== HIS5 (Histidinol-phosphate aminotransferase), Saccharomyces cerevisiae ==

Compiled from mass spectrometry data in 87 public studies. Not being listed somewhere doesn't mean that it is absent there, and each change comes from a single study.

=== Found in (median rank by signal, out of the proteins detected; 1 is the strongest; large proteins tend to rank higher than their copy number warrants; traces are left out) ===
- cultured cells — rank 790 of 3000 (81 studies, middle half 520 to 1000)
- meiotic cells — rank 1000 of 2600 (1 study)
- colonies — rank 1200 of 2500 (1 study)

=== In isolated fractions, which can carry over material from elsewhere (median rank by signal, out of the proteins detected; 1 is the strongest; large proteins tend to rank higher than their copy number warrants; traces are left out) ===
- cultured cells, insoluble fraction — rank 570 of 3300 (1 study)
- cultured cells, carbonate-washed membranes — rank 680 of 2900 (1 study)
- cultured cells, cytosol — rank 650 of 2600 (1 study)
- cultured cells, crude membranes — rank 940 of 3500 (1 study)
- cultured cells, chromatin — rank 1300 of 4600 (1 study)

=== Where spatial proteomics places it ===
- cytosol — yeast cells

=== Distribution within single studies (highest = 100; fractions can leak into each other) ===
- fractions of cultured cells: whole 100, carbonate-washed membranes 43, ER membranes, Rtn1 immunoisolation 39, crude membranes 31
- fractions of cultured cells: cytosol 100, 3,000 g pellet 29, 12,000 g pellet 25, 24,000 g pellet 24, down to 78,000 g pellet 20

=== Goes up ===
- nitrogen limitation (C/N 50) vs carbon limitation, in Saccharomyces cerevisiae chemostat cultures at dilution rate 0.2 per hour: 1.3× (n=2)
- ups1Δ vs wild type, in Saccharomyces cerevisiae cells grown in synthetic complete glucose medium: 1.7× (n=4)
- tryptophan-lacking vs tryptophan-containing medium, both in hydroxyurea, in ymr1∆ inp53∆ mutant Saccharomyces cerevisiae cells: 4.7× (n=3)
- 42 °C for 60 min vs 25 °C, wild type, in Saccharomyces cerevisiae cells: 9.8× (n=3)
- 42 °C for 60 min vs 25 °C, Hsf1-depleted Msn2/4-deleted cells, in Saccharomyces cerevisiae cells: 2.8× (n=3)
- 37 °C for 60 min vs 25 °C, Hsf1-depleted Msn2/4-deleted cells, in Saccharomyces cerevisiae cells: 1.7× (n=3)
- H2O2 (0.4 mM, 1 h) vs unstressed, eIF4G1-only strain, in Saccharomyces cerevisiae homogenic eIF4G1-only strain cells grown in SCD medium: 1.6× (n=4)
- pho81 deletion vs wild type, both under phosphate starvation, in Saccharomyces cerevisiae W303-derived yeast cells: 1.9× (n=3)
- atg13 pho81 double deletion vs wild type, both under phosphate starvation, in Saccharomyces cerevisiae W303-derived yeast cells: 1.7× (n=3)
- HARS V133F vs wild-type HARS, in humanized Saccharomyces cerevisiae cells expressing human HARS: 2.3× (n=3)
- desiccated and rehydrated soluble fraction vs total lysate, in clarified lysate of Saccharomyces cerevisiae BY4742 cells from log-phase culture: 1.8× (n=3)

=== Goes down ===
- atg13 deletion vs wild type, both under nitrogen starvation, in Saccharomyces cerevisiae W303-derived yeast cells: 1.8× (n=3)
- atg13 pho81 double deletion vs wild type, both under nitrogen starvation, in Saccharomyces cerevisiae W303-derived yeast cells: 1.9× (n=3)

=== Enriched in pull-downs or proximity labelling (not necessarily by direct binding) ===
- ALFA-tagged Lcb1 lacking transmembrane helix 1 pull-down vs untagged control pull-down, in anti-ALFA pull-downs from Saccharomyces cerevisiae cells: 3.4× (n=3)

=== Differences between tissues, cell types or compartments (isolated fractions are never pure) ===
- Rtn1-isolated ER membranes vs whole cell lysate, in Saccharomyces cerevisiae cells expressing Rtn1 bait grown in SCD complete medium: 1.4× lower (n=3)